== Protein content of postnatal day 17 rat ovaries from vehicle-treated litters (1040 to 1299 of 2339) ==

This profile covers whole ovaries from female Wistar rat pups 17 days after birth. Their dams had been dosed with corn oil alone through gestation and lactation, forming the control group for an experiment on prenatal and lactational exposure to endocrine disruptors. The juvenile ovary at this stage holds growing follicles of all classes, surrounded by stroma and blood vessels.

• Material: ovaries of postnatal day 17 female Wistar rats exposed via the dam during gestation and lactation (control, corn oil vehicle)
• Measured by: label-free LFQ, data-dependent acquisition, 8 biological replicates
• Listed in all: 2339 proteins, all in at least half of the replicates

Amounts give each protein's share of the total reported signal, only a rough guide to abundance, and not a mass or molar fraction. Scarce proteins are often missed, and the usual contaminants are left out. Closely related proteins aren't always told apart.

rank	gene name	abundance (ppm)	detected in
1040	Lama4	94	8/8
1041	Mthfd1l	94	8/8
1042	Cul4a	94	8/8
1043	Ppp3ca/Ppp3cb	94	8/8
1044	Pea15	94	8/8
1045	Ndufa8	94	8/8
1046	Gpx1	93	8/8
1047	Acad9	93	8/8
1048	Psmd6	93	8/8
1049	Galt	93	8/8
1050	Acox1	93	8/8
1051	Eif3j	92	8/8
1052	Romo1	92	8/8
1053	Ctsa	92	8/8
1054	Atad3a	92	8/8
1055	Pmpca	92	8/8
1056	Pdcd6ip	91	8/8
1057	Mapre2	91	8/8
1058	Cdk1	91	8/8
1059	Mta2	90	8/8
1060	Cttn	90	8/8
1061	Mvp	90	8/8
1062	Aldh16a1	90	8/8
1063	Kpna4	90	8/8
1064	Ndufb8	89	8/8
1065	Fahd2a	89	8/8
1066	Snrpa1	89	8/8
1067	Nt5c3b	89	8/8
1068	Tmed10	89	8/8
1069	Ak1	89	8/8
1070	Dnmt1	89	8/8
1071	Nlrp14	88	8/8
1072	Rpa1	88	8/8
1073	Aspn	88	8/8
1074	Actr1a	88	8/8
1075	Camk2d	88	8/8
1076	Smu1	88	8/8
1077	Pdhb	88	8/8
1078	Serpinf2	87	8/8
1079	Hspa12b	87	8/8
1080	Npepl1	87	8/8
1081	Nfic	87	8/8
1082	Cep290	87	4/8
1083	Golph3	87	8/8
1084	Myef2	86	8/8
1085	Cacybp	86	8/8
1086	Kdm1a	86	8/8
1087	Oas1a	86	8/8
1088	Bpnt1	86	8/8
1089	Galns	86	8/8
1090	Kpna6	85	8/8
1091	Ndrg1	85	8/8
1092	Eml2	85	8/8
1093	Cops8	85	8/8
1094	Usp9x	85	8/8
1095	Get3	85	8/8
1096	Map2k4	85	8/8
1097	Dync1li1	84	8/8
1098	Pak2	84	8/8
1099	Apmap	84	8/8
1100	Sec22b	84	8/8
1101	Krt8	84	8/8
1102	Idh3a	84	8/8
1103	Eif4b	83	8/8
1104	Smarcc2	83	8/8
1105	Fis1	83	8/8
1106	Eif4a2	83	8/8
1107	M0R849	83	8/8
1108	Mesd	82	8/8
1109	Sccpdh	82	8/8
1110	Kif5b	82	8/8
1111	Dnajc3	82	8/8
1112	Ppa2	82	8/8
1113	Ddx21	82	8/8
1114	Clint1	82	8/8
1115	Fetub	82	8/8
1116	Erlin2	81	8/8
1117	Rpl35a	81	8/8
1118	Ap1b1	81	8/8
1119	Coro1c	81	8/8
1120	Canx	80	8/8
1121	Mapk1	80	8/8
1122	Pin1	80	8/8
1123	Hspa1b/Hspa1a	80	8/8
1124	Ssr4	80	8/8
1125	Asph	80	8/8
1126	Serpine2	79	8/8
1127	Etf1	79	8/8
1128	Minpp1	78	8/8
1129	Smarca5	78	8/8
1130	Prmt5	78	8/8
1131	Gcdh	78	8/8
1132	Ndufs4	78	8/8
1133	Sec24d	77	8/8
1134	Cops5	77	8/8
1135	Appl1	77	8/8
1136	Hnrnph3	77	8/8
1137	Sec24c	77	8/8
1138	Rprd1b	77	8/8
1139	Ppp1ca	76	8/8
1140	Uba3	76	8/8
1141	Crk	76	8/8
1142	Nup93	76	8/8
1143	Ugdh	75	8/8
1144	Sap18	75	8/8
1145	Sec23ip	75	8/8
1146	Stk24	75	8/8
1147	Cfi	75	8/8
1148	Magohb	75	8/8
1149	Psmb9	75	8/8
1150	Prpf31	75	8/8
1151	Ndufc2	75	8/8
1152	Lama5	75	8/8
1153	Pdha1	75	8/8
1154	Lcp1	75	8/8
1155	Hsd17b12	74	8/8
1156	Idh3B	74	8/8
1157	Lta4h	74	8/8
1158	Ehd1	74	8/8
1159	Dhrs1	73	8/8
1160	Mcm5	73	8/8
1161	Arfip1	73	8/8
1162	Lman1	73	8/8
1163	Aimp1	73	8/8
1164	Lsm8	73	8/8
1165	Acads	72	8/8
1166	Arf6	72	8/8
1167	Eef1e1	72	8/8
1168	Rpl34	72	8/8
1169	Srp68	72	8/8
1170	Fam98a	72	8/8
1171	Plaa	72	8/8
1172	Polr2b	72	8/8
1173	Lancl2	72	8/8
1174	Psip1	72	8/8
1175	Capg	72	8/8
1176	Eif6	72	8/8
1177	Clns1a	72	8/8
1178	Ddx18	71	8/8
1179	Anxa7	71	8/8
1180	Cbx1	71	8/8
1181	Snx2	70	8/8
1182	Fdps	70	8/8
1183	Ppp6c	70	8/8
1184	Myh9	70	8/8
1185	Ube2k	70	8/8
1186	Tsfm	70	8/8
1187	Rangap1	70	8/8
1188	Lamp2	70	8/8
1189	Slc25a12	69	8/8
1190	Sec24b	69	8/8
1191	Ctsz	69	8/8
1192	Elp1	69	8/8
1193	Lsm2	69	8/8
1194	Abhd12	69	8/8
1195	Mtch1	69	8/8
1196	Enpep	68	8/8
1197	Ndufb9	68	8/8
1198	Txndc12	68	8/8
1199	Lmnb2	67	8/8
1200	Jup	67	8/8
1201	Sarnp	67	8/8
1202	Actg2	67	8/8
1203	Hdhd3	67	8/8
1204	Carhsp1	67	8/8
1205	Arfgap2	67	8/8
1206	Cnn2	67	8/8
1207	Urad	67	8/8
1208	Cpsf6	67	8/8
1209	Polr2a	66	8/8
1210	Ndufb10	66	8/8
1211	Maob	66	8/8
1212	Npm3	66	8/8
1213	Ndufa13	66	8/8
1214	Mtx2	66	8/8
1215	Cpne3	66	8/8
1216	Yars1	65	8/8
1217	Pdcd11	65	8/8
1218	Copz1	65	8/8
1219	Arf4	65	7/8
1220	Q5U2Q3	65	8/8
1221	Slc25a10	65	8/8
1222	Ecpas	65	8/8
1223	Csnk2b	64	8/8
1224	Hsd17b1	64	8/8
1225	P4ha1	64	8/8
1226	Qdpr	64	8/8
1227	Ascc3	64	7/8
1228	P20759	64	8/8
1229	Timm17b	64	7/8
1230	Pdk3	64	8/8
1231	Iars2	64	8/8
1232	Dpt	64	8/8
1233	Stoml2	63	8/8
1234	Lancl1	63	8/8
1235	Eloc	63	8/8
1236	Map1	63	8/8
1237	Polr2e	63	8/8
1238	Utrn	63	8/8
1239	Slc25a30	63	8/8
1240	Sar1b	63	8/8
1241	Ubqln2	62	8/8
1242	Prpsap1	62	8/8
1243	Lsm7	62	8/8
1244	Smarcc1	62	8/8
1245	Cstf2t	62	8/8
1246	Mta3	62	8/8
1247	Fmod	62	8/8
1248	Vps4b	62	7/8
1249	Ddc	62	8/8
1250	Thumpd1	62	8/8
1251	Rnaseh2c	62	8/8
1252	Atxn10	62	8/8
1253	Afm	62	8/8
1254	Gclm	62	8/8
1255	Rrm1	62	8/8
1256	Pdxdc1	62	8/8
1257	Srp72	62	8/8
1258	Mpc1	61	8/8
1259	Crtap	61	8/8
1260	Afg2a	61	8/8
1261	Lgals3bp	61	8/8
1262	Trim25	61	8/8
1263	Glipr2	61	7/8
1264	Aldh3a2	61	8/8
1265	Pgrmc1	60	8/8
1266	Carm1	60	8/8
1267	Eif1ax	60	8/8
1268	Atp6v1e1	60	6/8
1269	Pspc1	60	8/8
1270	Manf	60	8/8
1271	Anp32e	60	8/8
1272	Prkar2a	60	8/8
1273	Pxdn	60	8/8
1274	Sfn	59	8/8
1275	Hpcal1	59	8/8
1276	Tubg1	59	8/8
1277	Stat3	59	8/8
1278	Dab2	59	8/8
1279	Ppp1r7	59	8/8
1280	Emc1	59	8/8
1281	Ripor2/Ftl1	59	8/8
1282	Osbp	59	8/8
1283	Dynlrb1	59	8/8
1284	Picalm	59	8/8
1285	Agk	59	8/8
1286	Eif2a	59	8/8
1287	Cryz	58	8/8
1288	Dpm1	58	8/8
1289	Npl	58	8/8
1290	Pitpna	58	8/8
1291	Pef1	58	7/8
1292	Timm23	58	8/8
1293	Metap1	58	8/8
1294	Larp4	58	7/8
1295	Cstf3	58	8/8
1296	Adss	58	8/8
1297	Foxl2	58	8/8
1298	Pgp	58	8/8
1299	Tcea1	57	8/8